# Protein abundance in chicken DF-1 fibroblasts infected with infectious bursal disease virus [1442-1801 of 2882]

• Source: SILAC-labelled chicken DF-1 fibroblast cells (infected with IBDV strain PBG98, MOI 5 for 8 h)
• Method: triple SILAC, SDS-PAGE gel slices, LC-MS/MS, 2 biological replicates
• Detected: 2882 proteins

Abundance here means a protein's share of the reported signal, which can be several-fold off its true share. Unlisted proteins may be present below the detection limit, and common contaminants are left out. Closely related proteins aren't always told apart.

rank,gene_or_accession,protein_name,abundance (ppm)
1442,XP_418032.3,LEM domain-containing protein 2,30
1443,NP_001026530.2,large ribosomal subunit protein bL28m,30
1444,NP_001006193.1,"short-chain specific acyl-CoA dehydrogenase, mitochondrial isoform 1",30
1445,XP_025002548.2,exosome complex exonuclease RRP44 isoform X2,30
1446,XP_015131609.1,caspase-3 isoform X1,30
1447,XP_421238.1,signal recognition particle 54 kDa protein,29
1448,XP_421974.3,integrin alpha-4,29
1449,LSM12,Protein LSM12,29
1450,XP_040559180.1,integrin beta-5 isoform X1,29
1451,XP_040503431.1,calcium-regulated heat-stable protein 1,29
1452,NP_001074963.1,ADP-ribosylation factor-like protein 1 isoform 2,29
1453,P21869,Casein kinase II subunit alpha',29
1454,STUB1,E3 ubiquitin-protein ligase CHIP,29
1455,XP_417511.1,dolichol-phosphate mannosyltransferase subunit 1,29
1456,XP_040505614.1,envoplakin isoform X1,29
1457,XP_015150409.2,cytosolic arginine sensor for mTORC1 subunit 1 isoform X1,29
1458,NP_001264436.2,3-keto-steroid reductase/17-beta-hydroxysteroid dehydrogenase 7 isoform 2,29
1459,XP_418444.3,NADH dehydrogenase [ubiquinone] 1 beta subcomplex subunit 9,29
1460,NP_001376321.1,probable ATP-dependent RNA helicase DDX46,29
1461,XP_046755764.1,CCHC-type zinc finger nucleic acid binding protein isoform X3,29
1462,XP_040559121.1,probable E3 ubiquitin-protein ligase HERC4 isoform X2,29
1463,XP_046796092.1,heterogeneous nuclear ribonucleoprotein D0 isoform X2,29
1464,XP_420194.1,FUN14 domain-containing protein 2 isoform X2,29
1465,NP_001264418.1,60S ribosome subunit biogenesis protein NIP7 homolog,29
1466,BCL2L1,Bcl-2-like protein 1,29
1467,XP_419331.1,U2 small nuclear ribonucleoprotein B,29
1468,XP_003642366.3,BUB3-interacting and GLEBS motif-containing protein ZNF207 isoform X1,29
1469,WDR82,WD repeat-containing protein 82,28
1470,XP_040511534.1,dynactin subunit 3 isoform X1,28
1471,XP_001232900.3,neutral amino acid transporter A isoform X1,28
1472,AP2M1,AP-2 complex subunit mu,28
1473,XP_015128678.3,probable cytosolic iron-sulfur protein assembly protein CIAO1,28
1474,XP_420609.5,ubiquitin-like modifier-activating enzyme 6,28
1475,XP_420669.1,3-hydroxybutyrate dehydrogenase type 2,28
1476,XP_422682.1,dnaJ homolog subfamily B member 11,28
1477,XP_046798214.1,alpha-parvin isoform X4,28
1478,XP_003641087.4,ectonucleotide pyrophosphatase/phosphodiesterase family member 3,28
1479,NP_001034692.1,5-AMP-activated protein kinase catalytic subunit alpha-1,28
1480,NP_001384820.1,transmembrane emp24 domain-containing protein 2 isoform 3 precursor,28
1481,XP_418115.5,calcium-binding and coiled-coil domain-containing protein 2,28
1482,XP_422050.7,reticulophagy regulator 2,28
1483,GET4,Golgi to ER traffic protein 4 homolog,28
1484,NP_001384781.1,raftlin-2 isoform a,28
1485,XP_046762184.1,U1 small nuclear ribonucleoprotein A-like,28
1486,NP_001026246.2,RWD domain-containing protein 1,28
1487,NP_001156717.1,glutathione peroxidase 7,28
1488,XP_046756201.1,LIM and cysteine-rich domains protein 1 isoform X2,28
1489,XP_046785172.1,"arf-GAP with SH3 domain, ANK repeat and PH domain-containing protein 1 isoform X1",27
1490,XP_046758653.1,unconventional myosin-XVIIIa isoform X1,27
1491,AP3M1,AP-3 complex subunit mu-1,27
1492,XP_422386.1,dnaJ homolog subfamily B member 4,27
1493,XP_046776567.1,GDP-L-fucose synthase isoform X2,27
1494,XP_015150376.2,replication factor C subunit 5 isoform X1,27
1495,RHOT2,Mitochondrial Rho GTPase 2,27
1496,XP_046797911.1,mitochondrial 2-oxodicarboxylate carrier isoform X9,27
1497,XP_419623.2,"39S ribosomal protein L18, mitochondrial",27
1498,MTHFD2,"Bifunctional methylenetetrahydrofolate dehydrogenase/cyclohydrolase, mitochondrial",27
1499,XP_040557462.1,protocadherin-8 isoform X2,27
1500,NP_001026532.1,gasdermin-A,27
1501,XP_423817.4,ubiquitin-associated protein 2-like isoform X14,27
1502,XP_418921.1,thiopurine S-methyltransferase,27
1503,NT5C3B,7-methylguanosine phosphate-specific 5'-nucleotidase,27
1504,NP_001280234.1,kinesin heavy chain,27
1505,XP_015136245.2,phosphatidylinositol-binding clathrin assembly protein isoform X9,27
1506,NP_001289085.1,"dynein light chain 2, cytoplasmic",27
1507,NP_001012806.1,epsin-2,27
1508,TMLHE,"Trimethyllysine dioxygenase, mitochondrial",27
1509,XP_040531306.1,chromobox protein homolog 3 isoform X2,27
1510,XP_015146628.1,dedicator of cytokinesis protein 7 isoform X8,27
1511,XP_024999593.2,AMP deaminase 2 isoform X1,27
1512,XP_046758644.1,ras-related protein Rab-34 isoform X7,27
1513,NP_001383417.1,histone acetyltransferase type B catalytic subunit isoform 4,27
1514,XP_024999372.2,protoporphyrinogen oxidase,26
1515,XP_004941927.1,serine/threonine-protein phosphatase 4 regulatory subunit 3A isoform X2,26
1516,XP_015145708.1,pre-mRNA-processing factor 40 homolog A isoform X12,26
1517,NSUN2,RNA cytosine-C(5)-methyltransferase NSUN2,26
1518,XP_046757678.1,serine/threonine-protein kinase Nek6 isoform X2,26
1519,NP_001035503.1,"peptidyl-tRNA hydrolase 2, mitochondrial",26
1520,STX6,Syntaxin-6,26
1521,SIRT5,"NAD-dependent protein deacylase sirtuin-5, mitochondrial",26
1522,XP_046796185.1,transforming acidic coiled-coil-containing protein 3 isoform X2,26
1523,XP_040508399.1,rho guanine nucleotide exchange factor 2,26
1524,XP_015154965.3,"pyridoxine-5-phosphate oxidase, partial",26
1525,PRMT7,Protein arginine N-methyltransferase 7,26
1526,XP_015146987.1,prothymosin alpha,26
1527,XP_040509468.1,long-chain-fatty-acid--CoA ligase ACSBG2 isoform X4,26
1528,XP_426497.2,"calcium uniporter protein, mitochondrial isoform X3",26
1529,TRAPPC3,Trafficking protein particle complex subunit 3,26
1530,NP_001006293.2,probable ATP-dependent RNA helicase DDX27,26
1531,XP_015155429.1,DAZ-associated protein 1 isoform X3,26
1532,NP_001264343.1,large ribosomal subunit protein mL44 precursor,26
1533,XP_046775700.1,double-stranded RNA-binding protein Staufen homolog 2 isoform X4,26
1534,NP_001025728.2,N-acetylgalactosamine kinase,26
1535,XP_423512.2,translation initiation factor eIF-2B subunit delta isoform X1,25
1536,NP_001181856.1,squalene monooxygenase,25
1537,NP_001006522.2,peroxisomal trans-2-enoyl-CoA reductase,25
1538,XP_040508352.1,"39S ribosomal protein L9, mitochondrial",25
1539,XP_040556084.1,nucleoporin p58/p45 isoform X5,25
1540,XP_015155882.2,DNA primase small subunit,25
1541,NP_001383360.1,heat shock 70 kDa protein 14,25
1542,NP_001006141.1,succinate--CoA ligase,25
1543,NP_001012816.2,exosome complex component RRP4,25
1544,MRE11,Double-strand break repair protein MRE11,25
1545,NP_001264321.1,nucleoporin Nup37,25
1546,XP_046797329.1,V-type proton ATPase 116 kDa subunit a3 isoform X1,25
1547,SLC2A1,"Solute carrier family 2, facilitated glucose transporter member 1",25
1548,NP_001025818.1,ubiquitin-conjugating enzyme E2 H,25
1549,H2A-IX/H2AZ2,Histone H2A-IV,25
1550,SSU72,RNA polymerase II subunit A C-terminal domain phosphatase SSU72,25
1551,XRCC6,X-ray repair cross-complementing protein 5,25
1552,NP_001376221.1,cartilage-associated protein precursor,25
1553,XP_046798089.1,pre-mRNA-processing factor 39 isoform X7,25
1554,NP_989800.1,AH receptor-interacting protein,25
1555,XP_040502971.1,transcriptional activator protein Pur-alpha,25
1556,XP_025001442.1,probable ATP-dependent RNA helicase DDX23 isoform X2,24
1557,RPA1,Replication protein A 70 kDa DNA-binding subunit,24
1558,NP_001186254.1,dnaJ homolog subfamily C member 2,24
1559,SH3GLB1,Endophilin-B1,24
1560,XP_015140471.2,microtubule-associated protein RP/EB family member 3 isoform X2,24
1561,NP_001026290.2,rab proteins geranylgeranyltransferase component A 1,24
1562,XP_426181.2,ribosome production factor 2 homolog isoform X1,24
1563,XP_015131041.2,plastin-2 isoform X2,24
1564,NP_001264400.2,large ribosomal subunit protein uL13m,24
1565,XP_015151043.2,hepatocyte growth factor-regulated tyrosine kinase substrate isoform X2,24
1566,CSK,Tyrosine-protein kinase CSK,24
1567,XP_040505331.1,barH-like 1 homeobox protein,24
1568,NP_989901.3,core-binding factor subunit beta isoform 2,24
1569,XP_001232181.2,mothers against decapentaplegic homolog 2 isoform X1,24
1570,XP_040512751.1,probable tRNA N6-adenosine threonylcarbamoyltransferase,24
1571,XP_046777428.1,NEDD8 ultimate buster 1 isoform X1,24
1572,XP_040508985.1,alanyl-tRNA editing protein Aarsd1 isoform X1,24
1573,STK4,Serine/threonine-protein kinase 4,24
1574,NP_001012561.2,proteasome assembly chaperone 1,24
1575,XP_001231514.2,queuosine salvage protein,24
1576,XP_046777704.1,cullin-2 isoform X4,24
1577,NP_001244224.1,pre-mRNA-splicing factor SPF27,24
1578,XP_046793885.1,protein PALS2 isoform X2,23
1579,XP_046759310.1,glutamine--fructose-6-phosphate aminotransferase [isomerizing] 1 isoform X3,23
1580,XP_418646.3,pituitary tumor-transforming gene 1 protein-interacting protein,23
1581,XP_046794066.1,serine/threonine-protein kinase TBK1 isoform X1,23
1582,XP_015144408.1,heat shock 70 kDa protein 12A isoform X1,23
1583,XP_046768301.1,MICOS complex subunit MIC26 isoform X3,23
1584,NP_001006496.1,gamma-tubulin complex component 2,23
1585,XP_418635.3,peroxisomal carnitine O-octanoyltransferase,23
1586,NP_001026704.2,sorting nexin-12,23
1587,XP_015157282.1,"guanosine-3,5-bis(diphosphate) 3-pyrophosphohydrolase MESH1",23
1588,NP_001186454.1,dnaJ homolog subfamily C member 9,23
1589,UBA5,Ubiquitin-like modifier-activating enzyme 5,23
1590,NP_001092824.2,zinc finger protein RFP,23
1591,XP_420332.2,THO complex subunit 2 isoform X2,23
1592,XP_025010849.1,dual specificity mitogen-activated protein kinase kinase 3 isoform X2,23
1593,XP_040510928.1,apoptotic chromatin condensation inducer in the nucleus isoform X1,23
1594,KHDRBS1,"KH domain-containing, RNA-binding, signal transduction-associated protein 1",23
1595,XP_416608.1,protein TFG isoform X3,23
1596,NP_001264836.1,THO complex subunit 4,23
1597,XP_046760628.1,BRISC and BRCA1-A complex member 1 isoform X3,22
1598,PDS5A,Sister chromatid cohesion protein PDS5 homolog A,22
1599,NP_001269224.2,thioredoxin domain-containing protein 12 precursor,22
1600,NP_001366170.1,CSC1-like protein 2,22
1601,XP_015145186.3,coiled-coil domain-containing protein 173,22
1602,NP_001239033.1,"delta-1-pyrroline-5-carboxylate dehydrogenase, mitochondrial",22
1603,XP_040509741.1,epidermal growth factor receptor substrate 15-like 1 isoform X9,22
1604,NP_001264344.1,tumor susceptibility gene 101 protein,22
1605,XP_040506364.1,serine/threonine-protein kinase TAO1 isoform X3,22
1606,EIF2A,Eukaryotic translation initiation factor 2A,22
1607,XP_015136391.1,ragulator complex protein LAMTOR1,22
1608,NP_001026374.1,NPC intracellular cholesterol transporter 2 precursor,22
1609,XP_040552023.1,pyrroline-5-carboxylate reductase 3 isoform X2,22
1610,XP_421774.3,FHF complex subunit HOOK interacting protein 2A isoform X3,22
1611,XP_040511026.1,5-3 exonuclease PLD3 isoform X1,22
1612,XP_424129.4,"NADH dehydrogenase [ubiquinone] flavoprotein 2, mitochondrial isoform X1",22
1613,NP_001012590.2,ras-related protein Rap-2c,22
1614,XP_001232656.1,adenylyltransferase and sulfurtransferase MOCS3,22
1615,XP_040556250.1,"pentatricopeptide repeat domain-containing protein 3, mitochondrial isoform X1",22
1616,NP_001006131.1,"dihydroorotate dehydrogenase (quinone), mitochondrial precursor",22
1617,DOHH,Deoxyhypusine hydroxylase,22
1618,NP_001264562.1,COMM domain-containing protein 4 isoform b,22
1619,RBBP7,Histone-binding protein RBBP7,22
1620,XP_040557093.1,"selenide, water dikinase 1 isoform X1",22
1621,XP_046782496.1,"3-ketoacyl-CoA thiolase, peroxisomal isoform X1",22
1622,XP_015136421.3,sphingomyelin phosphodiesterase,22
1623,XP_015150790.2,phosphoribosyl pyrophosphate synthase-associated protein 1 isoform X2,22
1624,XP_040553156.1,nuclear receptor-binding protein isoform X4,22
1625,XP_418130.2,synaptic vesicle membrane protein VAT-1 homolog,22
1626,MSMO1,Methylsterol monooxygenase 1,22
1627,XP_040537675.1,transformer-2 protein homolog alpha isoform X1,22
1628,XP_040508661.1,bcl-2 homologous antagonist/killer isoform X4,22
1629,PACSIN2,Protein kinase C and casein kinase substrate in neurons protein 2,22
1630,NP_001108101.2,large ribosomal subunit protein mL38,22
1631,NP_001025858.2,torsin-1A precursor,22
1632,NP_001239083.1,exosome complex component RRP42,22
1633,XP_001233375.2,signal recognition particle 19 kDa protein,21
1634,XP_419713.4,vacuolar protein sorting-associated protein VTA1 homolog isoform X1,21
1635,NP_001382850.1,"ATP-dependent clpX-like chaperone, mitochondrial isoform 2",21
1636,MRPL37,Large ribosomal subunit protein mL37,21
1637,NP_001012589.2,integral membrane protein 2A,21
1638,XP_417081.4,"28S ribosomal protein S31, mitochondrial isoform X2",21
1639,XP_015144990.3,ribosome biogenesis protein WDR12,21
1640,XP_415263.2,protein unc-119 homolog B,21
1641,XP_015150415.2,pescadillo homolog,21
1642,XP_040552981.1,"3(2),5-bisphosphate nucleotidase 1 isoform X1",21
1643,XP_025000280.2,vasodilator-stimulated phosphoprotein isoform X1,21
1644,XP_419966.1,cytosolic 5-nucleotidase 1B,21
1645,NP_001026005.2,protein phosphatase methylesterase 1,21
1646,XP_046794677.1,protein phosphatase 1 regulatory subunit 21 isoform X3,21
1647,NP_001376506.1,"stomatin-like protein 2, mitochondrial",21
1648,XP_040556056.1,drebrin-like protein isoform X2,21
1649,XP_004934925.2,leiomodin-1,21
1650,XP_046799412.1,protein phosphatase 1 regulatory subunit 9 like isoform X2,21
1651,XP_015149156.3,probable 28S rRNA (cytosine(4447)-C(5))-methyltransferase,21
1652,NP_001264791.1,U6 snRNA-associated Sm-like protein LSm3,21
1653,NP_001280231.1,DNA-directed RNA polymerase II subunit RPB3,21
1654,XP_040557387.1,nuclear pore complex protein Nup160 isoform X2,21
1655,XP_040552853.1,"28S ribosomal protein S5, mitochondrial isoform X1",21
1656,XP_414580.2,protein FAM114A2,21
1657,XP_040506271.1,transducin beta-like protein 2 isoform X1,21
1658,XP_015140588.1,lymphokine-activated killer T-cell-originated protein kinase isoform X1,21
1659,XP_046798827.1,sphingosine-1-phosphate lyase 1 isoform X2,21
1660,XP_046755655.1,IST1 homolog isoform X3,20
1661,NP_001384858.1,pseudouridylate synthase 7 homolog isoform b,20
1662,SULT1B1,Sulfotransferase 1B1,20
1663,XP_420055.2,"methylmalonyl-CoA mutase, mitochondrial isoform X1",20
1664,XP_015156079.2,DNA ligase 1 isoform X4,20
1665,XP_015150887.2,nuclear pore complex protein Nup85 isoform X1,20
1666,XP_024998539.1,"NFU1 iron-sulfur cluster scaffold homolog, mitochondrial isoform X1",20
1667,XP_046756956.1,sorting nexin-8 isoform X4,20
1668,XP_015151546.3,GPI transamidase component PIG-S,20
1669,NP_001264266.1,phenazine biosynthesis-like domain-containing protein,20
1670,LIN7C,Protein lin-7 homolog C,20
1671,NP_001001462.2,syndecan-2 precursor,20
1672,XP_040502826.1,kinesin-like protein KIF20A isoform X1,20
1673,XP_425197.4,SH3 and PX domain-containing protein 2B isoform X2,20
1674,XP_046797662.1,leucine-rich repeat-containing protein 57 isoform X1,20
1675,XP_040504406.1,ataxin-2 isoform X48,20
1676,XP_015135985.1,protein farnesyltransferase/geranylgeranyltransferase type-1 subunit alpha isoform X2,20
1677,XP_040503631.1,putative RNA-binding protein Luc7-like 1 isoform X2,20
1678,XP_046756602.1,3-phosphoinositide-dependent protein kinase 1 isoform X3,20
1679,QTRT2,Queuine tRNA-ribosyltransferase accessory subunit 2,19
1680,VSNL1,Visinin-like protein 1,19
1681,HEBP1,Heme-binding protein 1,19
1682,XP_422755.3,translation initiation factor eIF-2B subunit epsilon isoform X2,19
1683,XP_046755172.1,GDP-D-glucose phosphorylase 1,19
1684,SETD3,Actin-histidine N-methyltransferase,19
1685,DCUN1D1,DCN1-like protein 1,19
1686,XP_003641142.1,60S ribosomal protein L36a,19
1687,XP_040502330.1,histone H1.10,19
1688,XP_015144132.1,"ATP synthase membrane subunit K, mitochondrial isoform X2",19
1689,XP_015139976.2,Golgi-associated PDZ and coiled-coil motif-containing protein isoform X2,19
1690,XP_421892.2,GDP-fucose protein O-fucosyltransferase 2,19
1691,NP_001264681.1,"oxaloacetate tautomerase FAHD1, mitochondrial",19
1692,NP_001383592.1,CAP-Gly domain-containing linker protein 1 isoform 1,19
1693,XP_015139035.2,protein canopy homolog 3,19
1694,NP_001264621.1,14 kDa phosphohistidine phosphatase isoform 1,19
1695,XP_046761386.1,AP-3 complex subunit sigma-1 isoform X1,19
1696,NP_001006362.1,"3-hydroxyisobutyrate dehydrogenase, mitochondrial",19
1697,NP_001006235.2,thymopoietin,19
1698,XP_040509515.1,dipeptidyl peptidase 9 isoform X4,19
1699,XP_040509713.1,inositol-3-phosphate synthase 1 isoform X1,19
1700,XP_416604.7,omega-amidase NIT2,19
1701,NP_990048.1,endothelin-converting enzyme 1,19
1702,XP_015141705.1,NHP2-like protein 1,19
1703,NP_001383594.1,"farnesyltransferase, CAAX box, beta",19
1704,XP_040509368.1,"1,4-alpha-glucan-branching enzyme isoform X4",19
1705,XP_015134723.1,prolyl 3-hydroxylase OGFOD1,18
1706,XP_046798879.1,kinesin-like protein KIF11 isoform X1,18
1707,XP_004947725.2,SH3 domain-binding glutamic acid-rich-like protein 3 isoform X1,18
1708,XP_040508584.1,ubiquitin-fold modifier-conjugating enzyme 1 isoform X1,18
1709,NP_001280151.2,"probable threonyl-tRNA synthetase 2, cytoplasmic",18
1710,NP_001006156.1,glucosamine-6-phosphate deaminase 1,18
1711,ADA,Adenosine deaminase,18
1712,NP_001012962.2,exosome RNA helicase MTR4,18
1713,XP_416851.3,pseudouridine-5-phosphatase,18
1714,XP_040513189.1,"NF-kappa-B essential modulator, partial",18
1715,XP_015151453.2,myb-binding protein 1A,18
1716,XP_040506552.1,caspase-1 isoform X1,18
1717,XP_421731.1,sideroflexin-2 isoform X4,18
1718,XP_025000110.2,AP-3 complex subunit delta-1 isoform X2,18
1719,XP_015150649.1,peroxisomal acyl-coenzyme A oxidase 1 isoform X1,18
1720,XP_046757758.1,N-terminal Xaa-Pro-Lys N-methyltransferase 1 isoform X1,18
1721,NP_001026455.2,nardilysin,18
1722,XP_015135031.4,golgin subfamily A member 2 isoform X11,18
1723,XP_424422.3,alpha-aminoadipic semialdehyde dehydrogenase isoform X1,18
1724,NP_001265076.2,beta-galactosidase preproprotein,18
1725,XP_015134704.2,"pyruvate dehydrogenase phosphatase regulatory subunit, mitochondrial",18
1726,NP_990270.1,large ribosomal subunit protein mL65,18
1727,XP_015145766.1,acyl-CoA-binding domain-containing protein 6 isoform X2,18
1728,XP_015143377.1,serine/threonine-protein phosphatase 2A 56 kDa regulatory subunit epsilon isoform isoform X1,18
1729,XP_040510809.1,SWI/SNF complex subunit SMARCC2 isoform X6,18
1730,XP_040560076.1,nucleoporin NUP35 isoform X2,18
1731,CCDC50,Coiled-coil domain-containing protein 50,18
1732,NP_001026416.3,glutathione S-transferase LANCL1,18
1733,XP_040504990.1,WD repeat-containing protein 5 isoform X1,18
1734,XP_046756793.1,nodal modulator 1 isoform X2,17
1735,NP_001264396.1,"DNA-directed RNA polymerases I, II, and III subunit RPABC3 isoform 2",17
1736,XP_015143203.1,probable E3 ubiquitin-protein ligase IRF2BPL,17
1737,XP_420536.2,ras GTPase-activating protein-binding protein 2 isoform X1,17
1738,XP_024999466.1,ADP-ribose glycohydrolase OARD1 isoform X1,17
1739,XP_414950.3,protein FAM234A,17
1740,XP_040557700.1,thioredoxin-related transmembrane protein 2 isoform X2,17
1741,NP_001025823.2,synaptosomal-associated protein 29 isoform 1,17
1742,XP_046797865.1,mitochondrial glutamate carrier 1 isoform X2,17
1743,XP_040511373.1,probable global transcription activator SNF2L2 isoform X3,17
1744,XP_046797689.1,V-type proton ATPase subunit D isoform X1,17
1745,XP_025006919.1,protein ABHD12B isoform X2,17
1746,XP_015140476.3,CAD protein isoform X2,17
1747,XP_425703.5,EKC/KEOPS complex subunit TP53RK isoform X1,17
1748,NP_001180514.1,large ribosomal subunit protein mL45,17
1749,XP_419132.1,mRNA cap guanine-N7 methyltransferase,17
1750,NP_001264606.1,V-type proton ATPase subunit G 1,17
1751,SNRPE,Small nuclear ribonucleoprotein E,17
1752,XP_040558828.1,nucleolysin TIAR isoform X5,17
1753,XP_004944776.1,THUMP domain-containing protein 3 isoform X2,17
1754,PCMT1,Protein-L-isoaspartate(D-aspartate) O-methyltransferase,17
1755,XP_040509202.1,nucleolar transcription factor 1 isoform X3,17
1756,XP_040512044.1,TRIO and F-actin-binding protein isoform X3,17
1757,RHOT1,Mitochondrial Rho GTPase 1,17
1758,XP_046761571.1,"28S ribosomal protein S27, mitochondrial isoform X2",17
1759,NP_001153543.2,uridine-cytidine kinase 2,17
1760,XP_040561538.1,glycogenin-1 isoform X3,17
1761,XP_417337.1,peroxisomal membrane protein 4,17
1762,XP_420071.6,"39S ribosomal protein L19, mitochondrial isoform X1",17
1763,SPARC,SPARC,17
1764,XP_419699.1,dynein light chain Tctex-type 1 isoform X2,17
1765,NP_001383140.1,guanine nucleotide-binding protein G(i) subunit alpha-3,17
1766,XP_424882.1,protein NipSnap homolog 3A,17
1767,NP_001383619.1,signal transducing adapter molecule 2 isoform 2,17
1768,XP_004939841.2,NPC intracellular cholesterol transporter 1 isoform X3,16
1769,SRRM1,Serine/arginine repetitive matrix protein 1,16
1770,XP_046794225.1,protein FAM91A1 isoform X2,16
1771,XP_015131164.3,"serine/threonine-protein phosphatase PGAM5, mitochondrial isoform X2",16
1772,XP_015132519.2,fatty acid CoA ligase Acsl3 isoform X1,16
1773,XP_024998506.1,ubiquitin carboxyl-terminal hydrolase 15 isoform X1,16
1774,XP_046759941.1,"39S ribosomal protein L24, mitochondrial isoform X2",16
1775,XP_015144856.3,neuropilin-2 isoform X4,16
1776,XP_004942209.3,nucleolar complex protein 3 homolog,16
1777,XP_015132234.1,atlastin-1 isoform X1,16
1778,TRAPPC5,Trafficking protein particle complex subunit 5,16
1779,XP_046797531.1,protein arginine N-methyltransferase 3 isoform X6,16
1780,XP_040504426.1,squamous cell carcinoma antigen recognized by T-cells 3 isoform X2,16
1781,NP_001006350.1,derlin-1,16
1782,XP_015141023.2,transmembrane protein 165 isoform X1,16
1783,PTK7,Inactive tyrosine-protein kinase 7,16
1784,XP_004949633.1,phospholipase A-2-activating protein isoform X2,16
1785,NP_001185534.2,"ubiquinone biosynthesis protein COQ9, mitochondrial",16
1786,NP_001026018.2,cysteine desulfurase,16
1787,YP_010037843.1,cytochrome c oxidase subunit II (mitochondrion),16
1788,XP_040501966.1,breast cancer anti-estrogen resistance protein 1 isoform X4,15
1789,ADSS2,Adenylosuccinate synthetase isozyme 2,15
1790,XP_015128094.1,aladin,15
1791,NP_001025740.2,HEAT repeat-containing protein 3,15
1792,XP_046795536.1,WD repeat-containing protein 26 isoform X4,15
1793,XP_040541577.1,V-type proton ATPase subunit H isoform X1,15
1794,XP_046790616.1,traB domain-containing protein isoform X3,15
1795,MRPS7,Small ribosomal subunit protein uS7m,15
1796,XP_015139098.2,"interferon-induced, double-stranded RNA-activated protein kinase isoform X2",15
1797,NP_001186401.2,mitochondrial-processing peptidase subunit beta,15
1798,ARL8A,ADP-ribosylation factor-like protein 8A,15
1799,NP_001280114.2,tyrosine-protein phosphatase non-receptor type 9,15
1800,XP_015150785.2,(E3-independent) E2 ubiquitin-conjugating enzyme isoform X1,15
1801,XP_420668.1,CDGSH iron-sulfur domain-containing protein 2,15